mfd (Transcription-repair-coupling factor), Clostridioides difficile

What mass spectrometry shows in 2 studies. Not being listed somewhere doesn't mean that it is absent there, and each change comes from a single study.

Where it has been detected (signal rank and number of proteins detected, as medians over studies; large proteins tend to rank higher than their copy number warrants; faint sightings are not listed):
• spores: no. 87 of 1100 (1 study)
• cultured cells (Clostridioides difficile with Agathobacter rectalis): no. 820 of 1700 (1 study)
• cultured cells: no. 950 of 1900 (1 study)